**Dmel\CG10514 (LP23833p), Drosophila melanogaster**

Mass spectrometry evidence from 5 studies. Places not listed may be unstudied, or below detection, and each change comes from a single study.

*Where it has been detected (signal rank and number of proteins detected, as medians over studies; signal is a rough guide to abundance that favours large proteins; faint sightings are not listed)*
  whole body — rank 1200 of 4300 (2 studies, 1100 to 1200)
  prepupa — rank 1800 of 6900 (1 study)
  larva — rank 2100 of 5100 (2 studies, 1600 to 2600)

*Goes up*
  POLγ exonuclease-deficient mtDNA mutator vs tamas wild-type control — fat body of third instar Drosophila melanogaster larvae — 2.5× (n=4)
  P. entomophila infection (6 h) vs uninfected — dissected guts of adult male Drosophila melanogaster — 2× (n=5)
  germ-free vs conventionally reared — whole Drosophila melanogaster flies — 1.7× (n=3)

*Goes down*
  P. entomophila infection (16 h) vs uninfected — dissected guts of adult female Drosophila melanogaster — 1.7× (n=5)